Title: Phaeodactylum tricornutum rps17 (Small ribosomal subunit protein uS17c) [A0T0I8]

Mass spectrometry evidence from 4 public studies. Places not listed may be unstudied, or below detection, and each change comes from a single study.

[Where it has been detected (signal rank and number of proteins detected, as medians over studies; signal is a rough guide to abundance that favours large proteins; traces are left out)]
  cultured cells; #970 of 3100 (4 studies, 270 to 2900)
  cultured cells (Phaeodactylum tricornutum with Marinobacter sp.); #3000 of 4300 (1 study)
  cultured cells (Phaeodactylum tricornutum with Rhodophyticola sp.); #3100 of 4600 (1 study)